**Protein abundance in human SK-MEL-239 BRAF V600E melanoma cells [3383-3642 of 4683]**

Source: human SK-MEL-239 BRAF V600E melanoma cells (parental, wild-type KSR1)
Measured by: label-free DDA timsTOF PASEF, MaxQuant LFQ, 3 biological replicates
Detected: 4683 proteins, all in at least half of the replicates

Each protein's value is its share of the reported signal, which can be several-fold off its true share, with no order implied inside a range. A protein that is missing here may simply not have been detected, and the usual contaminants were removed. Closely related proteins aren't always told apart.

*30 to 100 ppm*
Actin-related protein 10 (ACTR10) [Q9NZ32]; Adhesion G protein-coupled receptor E5 (ADGRE5) [P48960]; Calcium-binding protein 39 (CAB39) [Q9Y376]; Caspase-2 (CASP2) [P42575]; Cyclin-T1 (CCNT1) [O60563]; CCR4-NOT transcription complex subunit 2 (CNOT2) [Q9NZN8]; Cytochrome c oxidase assembly protein COX20, mitochondrial (COX20) [Q5RI15]; Eukaryotic translation initiation factor 4E type 2 (EIF4E2) [O60573]; Eukaryotic translation initiation factor 4 gamma 3 (EIF4G3) [O43432]; mRNA export factor GLE1 (GLE1) [Q53GS7]; Guanine nucleotide-binding protein G(I)/G(S)/G(O) subunit gamma-11 (GNG11) [P61952]; Guanosine-3',5'-bis(diphosphate) 3'-pyrophosphohydrolase MESH1 (HDDC3) [Q8N4P3].
Homer protein homolog 3 (HOMER3) [Q9NSC5]; Heparan sulfate 2-O-sulfotransferase 1 (HS2ST1) [Q7LGA3]; Inactive hydroxysteroid dehydrogenase-like protein 1 (HSDL1) [Q3SXM5]; Protein HTATIP2 (HTATIP2) [Q9BUP3]; Integrator complex subunit 1 (INTS1) [Q8N201]; Integrator complex subunit 9 (INTS9) [Q9NV88]; BTB/POZ domain-containing protein KCTD9 (KCTD9) [Q7L273]; Histone-lysine N-methyltransferase 2A (KMT2A) [Q03164]; N(6)-adenosine-methyltransferase catalytic subunit METTL3 (METTL3) [Q86U44]; Large ribosomal subunit protein mL48 (MRPL48) [Q96GC5]; Multivesicular body subunit 12A (MVB12A) [Q96EY5]; Oxysterol-binding protein-related protein 11 (OSBPL11) [Q9BXB4].
Glycerol-3-phosphate phosphatase (PGP) [A6NDG6]; Calcineurin subunit B type 1 (PPP3R1) [P63098]; Proteasome subunit beta type-8 (PSMB8) [P28062]; Queuine tRNA-ribosyltransferase accessory subunit 2 (QTRT2) [Q9H974]; Rab-like protein 3 (RABL3) [Q5HYI8]; RNA-binding protein 26 (RBM26) [Q5T8P6]; Regulator of microtubule dynamics protein 1 (RMDN1) [Q96DB5]; Stromal interaction molecule 1 (STIM1) [Q13586]; Syntaxin-17 (STX17) [P56962]; Transformation/transcription domain-associated protein (TRRAP) [Q9Y4A5]; Exportin-4 (XPO4) [Q9C0E2]; MYND-type zinc finger-containing chromatin reader ZMYND8 (ZMYND8) [Q9ULU4].

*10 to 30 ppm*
sn-1-specific diacylglycerol lipase ABHD11 (ABHD11) [Q8NFV4]; AF4/FMR2 family member 4 (AFF4) [Q9UHB7]; ATPase family gene 2 protein homolog B (AFG2B) [Q9BVQ7]; Arf-GAP domain and FG repeat-containing protein 2 (AGFG2) [O95081]; Axin interactor, dorsalization-associated protein (AIDA) [Q96BJ3]; Chitobiosyldiphosphodolichol beta-mannosyltransferase (ALG1) [Q9BT22]; Ankyrin-2 (ANK2) [Q01484]; Ankyrin repeat domain-containing protein 40 (ANKRD40) [Q6AI12]; AP-2 complex subunit sigma (AP2S1) [P53680]; MICOS complex subunit MIC27 (APOOL) [Q6UXV4]; Amyloid-beta precursor protein (APP) [P05067]; Arginine and glutamate-rich protein 1 (ARGLU1) [Q9NWB6]; Activating signal cointegrator 1 complex subunit 2 (ASCC2) [Q9H1I8]; Tether containing UBX domain for GLUT4 (ASPSCR1) [Q9BZE9]; Cyclic AMP-dependent transcription factor ATF-1 (ATF1) [P18846]; Cyclic AMP-dependent transcription factor ATF-7 (ATF7) [P17544].
Calcium-transporting ATPase type 2C member 1 (ATP2C1) [P98194]; Aurora kinase A (AURKA) [O14965]; BAG family molecular chaperone regulator 5 (BAG5) [Q9UL15]; Bromodomain adjacent to zinc finger domain protein 2A (BAZ2A) [Q9UIF9]; Breast cancer anti-estrogen resistance protein 1 (BCAR1) [P56945]; BMP-2-inducible protein kinase (BMP2K) [Q9NSY1]; Bisphosphoglycerate mutase (BPGM) [P07738]; Peripheral plasma membrane protein CASK (CASK) [O14936]; Coiled-coil domain-containing protein 134 (CCDC134) [Q9H6E4]; Mitochondrial potassium channel (CCDC51) [Q96ER9]; CD109 antigen (CD109) [Q6YHK3]; Cell division cycle protein 23 homolog (CDC23) [Q9UJX2]; Borealin (CDCA8) [Q53HL2]; Chromodomain Y-like protein (CDYL) [Q9Y232]; Centrosomal protein of 131 kDa (CEP131) [Q9UPN4]; Centrosomal protein of 97 kDa (CEP97) [Q8IW35].
CGG triplet repeat-binding protein 1 (CGGBP1) [Q9UFW8]; Chromatin assembly factor 1 subunit B (CHAF1B) [Q13112]; Chromodomain-helicase-DNA-binding protein 1-like (CHD1L) [Q86WJ1]; Charged multivesicular body protein 7 (CHMP7) [Q8WUX9]; Citron Rho-interacting kinase (CIT) [O14578]; Cytoskeleton-associated protein 2 (CKAP2) [Q8WWK9]; CCR4-NOT transcription complex subunit 3 (CNOT3) [O75175]; Cytochrome c oxidase assembly factor 7 (COA7) [Q96BR5]; Collagen alpha-6(IV) chain (COL4A6) [Q14031]; COMM domain-containing protein 1 (COMMD1) [Q8N668]; COMM domain-containing protein 9 (COMMD9) [Q9P000]; Ceramide-1-phosphate transfer protein (CPTP) [Q5TA50]; Pro-cathepsin H (CTSH) [P09668]; Procathepsin L (CTSL) [P07711]; CWF19-like protein 1 (CWF19L1) [Q69YN2]; DDB1- and CUL4-associated factor 1 (DCAF1) [Q9Y4B6].
Dynactin subunit 4 (DCTN4) [Q9UJW0]; DET1- and DDB1-associated protein 1 (DDA1) [Q9BW61]; Derlin-1 (DERL1) [Q9BUN8]; DNA fragmentation factor subunit beta (DFFB) [O76075]; Dehydrogenase/reductase SDR family member 7 (DHRS7) [Q9Y394]; Disco-interacting protein 2 homolog B (DIP2B) [Q9P265]; Disks large-associated protein 4 (DLGAP4) [Q9Y2H0]; DnaJ homolog subfamily B member 12 (DNAJB12) [Q9NXW2]; 5-hydroxymethyl-dUMP N-hydrolase (DNPH1) [O43598]; Thymidylate kinase (DTYMK) [P23919]; Dual specificity protein phosphatase 23 (DUSP23) [Q9BVJ7]; Probable RNA-binding protein EIF1AD (EIF1AD) [Q8N9N8]; Very long chain fatty acid elongase 5 (ELOVL5) [Q9NYP7]; Echinoderm microtubule-associated protein-like 2 (EML2) [O95834]; Endoplasmic reticulum lectin 1 (ERLEC1) [Q96DZ1]; Fructosamine-3-kinase (FN3K) [Q9H479].
tRNA (cytidine(32)/guanosine(34)-2'-O)-methyltransferase (FTSJ1) [Q9UET6]; UAP56-interacting factor (FYTTD1) [Q96QD9]; Glutamyl-tRNA(Gln) amidotransferase subunit B, mitochondrial (GATB) [O75879]; GRIP and coiled-coil domain-containing protein 2 (GCC2) [Q8IWJ2]; DNA replication complex GINS protein PSF2 (GINS2) [Q9Y248]; DNA replication complex GINS protein SLD5 (GINS4) [Q9BRT9]; Mannose-1-phosphate guanylyltransferase catalytic subunit beta (GMPPB) [Q9Y5P6]; Golgi reassembly-stacking protein 1 (GORASP1) [Q9BQQ3]; Lysosomal cholesterol signaling protein (GPR155) [Q7Z3F1]; Transcription initiation factor IIE subunit beta (GTF2E2) [P29084]; 5-taurinomethyluridine-[tRNA] synthase subunit GTPB3, mitochondrial (GTPBP3) [Q969Y2]; Glycogenin-1 (GYG1) [P46976]; E3 ubiquitin-protein ligase HECTD1 (HECTD1) [Q9ULT8]; Huntingtin-interacting protein 1 (HIP1) [O00291]; HIRA-interacting protein 3 (HIRIP3) [Q9BW71]; Heat shock factor protein 1 (HSF1) [Q00613].
NF-kappa-B essential modulator (IKBKG) [Q9Y6K9]; Phosphatidylinositide phosphatase SAC2 (INPP5F) [Q9Y2H2]; Importin-8 (IPO8) [O15397]; Iron-sulfur cluster assembly enzyme ISCU (ISCU) [Q9H1K1]; Intersectin-1 (ITSN1) [Q15811]; KIF-binding protein (KIFBP) [Q96EK5]; Krueppel-like factor 16 (KLF16) [Q9BXK1]; L-2-hydroxyglutarate dehydrogenase, mitochondrial (L2HGDH) [Q9H9P8]; Low-density lipoprotein receptor (LDLR) [P01130]; Leucyl-cystinyl aminopeptidase (LNPEP) [Q9UIQ6]; DISP complex protein LRCH3 (LRCH3) [Q96II8]; Leucine-rich repeat and calponin homology domain-containing protein 4 (LRCH4) [O75427]; Leucine-rich repeat-containing protein 58 (LRRC58) [Q96CX6]; Lipolysis-stimulated lipoprotein receptor (LSR) [Q86X29]; Alpha-mannosidase 2 (MAN2A1) [Q16706]; Protein max (MAX) [P61244].
Methyl-CpG-binding domain protein 2 (MBD2) [Q9UBB5]; Colorectal mutant cancer protein (MCC) [P23508]; Mapk-regulated corepressor-interacting protein 1 (MCRIP1) [C9JLW8]; MTOR-associated protein MEAK7 (MEAK7) [Q6P9B6]; Mediator of RNA polymerase II transcription subunit 16 (MED16) [Q9Y2X0]; Mediator of RNA polymerase II transcription subunit 23 (MED23) [Q9ULK4]; Alpha-1,3-mannosyl-glycoprotein 2-beta-N-acetylglucosaminyltransferase (MGAT1) [P26572]; E3 ubiquitin-protein ligase Midline-1 (MID1) [O15344]; Ubiquitin carboxyl-terminal hydrolase MINDY-3 (MINDY3) [Q9H8M7]; Multiple inositol polyphosphate phosphatase 1 (MINPP1) [Q9UNW1]; Mitochondrial intermediate peptidase (MIPEP) [Q99797]; E3 ubiquitin-protein ligase makorin-2 (MKRN2) [Q9H000]; Muscular LMNA-interacting protein (MLIP) [Q5VWP3]; Protein ENL (MLLT1) [Q03111]; Multiple myeloma tumor-associated protein 2 (MMTAG2) [Q9BU76]; Molybdopterin synthase catalytic subunit (MOCS2) [O96007].
Myosin phosphatase Rho-interacting protein (MPRIP) [Q6WCQ1]; MORF4 family-associated protein 1 (MRFAP1) [Q9Y605]; Large ribosomal subunit protein bL20m (MRPL20) [Q9BYC9]; Small ribosomal subunit protein uS12m (MRPS12) [O15235]; Small ribosomal subunit protein bS21m (MRPS21) [P82921]; Phosphatidylinositol-3,5-bisphosphate 3-phosphatase MTMR6 (MTMR6) [Q9Y217]; Methionine synthase (MTR) [Q99707]; Matrix-remodeling-associated protein 7 (MXRA7) [P84157]; Alpha-N-acetylglucosaminidase (NAGLU) [P54802]; Adaptin ear-binding coat-associated protein 2 (NECAP2) [Q9NVZ3]; Protein NEDD1 (NEDD1) [Q8NHV4]; Serine/threonine-protein kinase Nek9 (NEK9) [Q8TD19]; NFU1 iron-sulfur cluster scaffold homolog, mitochondrial (NFU1) [Q9UMS0]; Neuroguidin (NGDN) [Q8NEJ9]; Nipped-B-like protein (NIPBL) [Q6KC79]; Neuroplastin (NPTN) [Q9Y639].
Nuclear receptor 2C2-associated protein (NR2C2AP) [Q86WQ0]; Cytosolic purine 5'-nucleotidase (NT5C2) [P49902]; 5'-nucleotidase domain-containing protein 2 (NT5DC2) [Q9H857]; 5'-nucleotidase domain-containing protein 3 (NT5DC3) [Q86UY8]; Cancer-related nucleoside-triphosphatase (NTPCR) [Q9BSD7]; Acyl-coenzyme A diphosphatase NUDT19 (NUDT19) [A8MXV4]; Bis(5'-nucleosyl)-tetraphosphatase [asymmetrical] (NUDT2) [P50583]; Nucleoporin p58/p45 (NUP58) [Q9BVL2]; Origin recognition complex subunit 4 (ORC4) [O43929]; Origin recognition complex subunit 6 (ORC6) [Q9Y5N6]; Pantothenate kinase 2, mitochondrial (PANK2) [Q9BZ23]; PHD finger protein 23 (PHF23) [Q9BUL5]; Phosphatidylinositol 4-phosphate 3-kinase C2 domain-containing subunit alpha (PIK3C2A) [O00443]; Phosphatidylinositol 3-kinase catalytic subunit type 3 (PIK3C3) [Q8NEB9]; Phosphoinositide 3-kinase regulatory subunit 4 (PIK3R4) [Q99570]; Phospholipase D1 (PLD1) [Q13393].
Protein PML (PML) [P29590]; RNA-binding protein PNO1 (PNO1) [Q9NRX1]; Protein O-glucosyltransferase 3 (POGLUT3) [Q7Z4H8]; DNA-directed RNA polymerases I, II, and III subunit RPABC5 (POLR2L) [P62875]; POU domain, class 2, transcription factor 1 (POU2F1) [P14859]; Protein phosphatase 1 regulatory subunit 21 (PPP1R21) [Q6ZMI0]; Protein phosphatase 1 regulatory subunit 7 (PPP1R7) [Q15435]; Lysosomal thioesterase PPT2 (PPT2) [Q9UMR5]; cAMP-dependent protein kinase type II-beta regulatory subunit (PRKAR2B) [P31323]; Protein kinase C iota type (PRKCI) [P41743]; Protein PRRC2B (PRRC2B) [Q5JSZ5]; Homologous-pairing protein 2 homolog (PSMC3IP) [Q9P2W1]; Proteasome assembly chaperone 4 (PSMG4) [Q5JS54]; Phosphatidylserine synthase 1 (PTDSS1) [P48651]; N-acetyltaurine hydrolase (PTER) [Q96BW5]; Tyrosine-protein phosphatase non-receptor type 2 (PTPN2) [P17706].
Putative peptidyl-tRNA hydrolase PTRHD1 (PTRHD1) [Q6GMV3]; Pumilio homolog 2 (PUM2) [Q8TB72]; Glutamyl-tRNA(Gln) amidotransferase subunit A, mitochondrial (QRSL1) [Q9H0R6]; Queuine tRNA-ribosyltransferase catalytic subunit 1 (QTRT1) [Q9BXR0]; Ras-related protein Rab-12 (RAB12) [Q6IQ22]; Rab GTPase-binding effector protein 1 (RABEP1) [Q15276]; Ankycorbin (RAI14) [Q9P0K7]; Rap1 GTPase-GDP dissociation stimulator 1 (RAP1GDS1) [P52306]; RNA-binding protein 4B (RBM4B) [Q9BQ04]; RNA-binding protein 5 (RBM5) [P52756]; Retinol dehydrogenase 13 (RDH13) [Q8NBN7]; Transcription factor p65 (RELA) [Q04206]; Rho-related GTP-binding protein RhoB (RHOB) [P62745]; E3 ubiquitin-protein ligase RNF113A (RNF113A) [O15541]; Protein XRP2 (RP2) [O75695]; RNA polymerase II-associated protein 1 (RPAP1) [Q9BWH6].
Ribosomal protein uL24-like (RPL26L1) [Q9UNX3]; Lysine-specific demethylase RSBN1L (RSBN1L) [Q6PCB5]; Protein Smaug homolog 2 (SAMD4B) [Q5PRF9]; Histone deacetylase complex subunit SAP130 (SAP130) [Q9H0E3]; SCY1-like protein 2 (SCYL2) [Q6P3W7]; Sentrin-specific protease 3 (SENP3) [Q9H4L4]; Septin-6 (SEPTIN6) [Q14141]; Septin-8 (SEPTIN8) [Q92599]; Splicing factor, suppressor of white-apricot homolog (SFSWAP) [Q12872]; SHC-transforming protein 1 (SHC1) [P29353]; Long-chain fatty acid transport protein 1 (SLC27A1) [Q6PCB7]; Zinc transporter 7 (SLC30A7) [Q8NEW0]; Sphingomyelin phosphodiesterase 4 (SMPD4) [Q9NXE4]; Beta-2-syntrophin (SNTB2) [Q13425]; Sorting nexin-8 (SNX8) [Q9Y5X2]; Transcription factor Sp1 (SP1) [P08047].
Transcription factor Sp3 (SP3) [Q02447]; Spermatogenesis-associated serine-rich protein 2 (SPATS2) [Q86XZ4]; Signal peptidase complex subunit 3 (SPCS3) [P61009]; Spindlin-1 (SPIN1/SPIN3) [Q9Y657]; StAR-related lipid transfer protein 7, mitochondrial (STARD7) [Q9NQZ5]; Syntaxin-11 (STX11) [O75558]; Transforming acidic coiled-coil-containing protein 3 (TACC3) [Q9Y6A5]; Transcription initiation factor TFIID subunit 6 (TAF6) [P49848]; Deoxyribonuclease TATDN1 (TATDN1) [Q6P1N9]; TBC1 domain family member 16 (TBC1D16) [Q8TBP0]; Testis-expressed protein 264 (TEX264) [Q9Y6I9]; Dimethyladenosine transferase 1, mitochondrial (TFB1M) [Q8WVM0]; Cytotoxic granule associated RNA binding protein TIA1 (TIA1) [P31483]; Metalloproteinase inhibitor 2 (TIMP2) [P16035]; Tumor necrosis factor receptor superfamily member 14 (TNFRSF14) [Q92956]; Pachytene checkpoint protein 2 homolog (TRIP13) [Q15645].
tRNA 2'-phosphotransferase 1 (TRPT1) [Q86TN4]; tRNA-splicing endonuclease subunit Sen34 (TSEN34) [Q9BSV6]; Gamma-taxilin (TXLNG) [Q9NUQ3]; Ubiquitin-protein ligase E3A (UBE3A) [Q05086]; Ubiquitin-like protein 7 (UBL7) [Q96S82]; Deubiquitinating protein VCPIP1 (VCPIP1) [Q96JH7]; Vacuolar protein sorting-associated protein 26C (VPS26C) [O14972]; WD repeat domain phosphoinositide-interacting protein 3 (WDR45B) [Q5MNZ6]; WD repeat-containing protein 62 (WDR62) [O43379]; WD repeat-containing protein 89 (WDR89) [Q96FK6]; 3'-5' RNA helicase YTHDC2 (YTHDC2) [Q9H6S0]; AN1-type zinc finger protein 5 (ZFAND5) [O76080]; AN1-type zinc finger protein 6 (ZFAND6) [Q6FIF0]; Zinc finger matrin-type protein 2 (ZMAT2) [Q96NC0]; Zinc finger MYM-type protein 3 (ZMYM3) [Q14202]; Zinc finger protein 384 (ZNF384) [Q8TF68].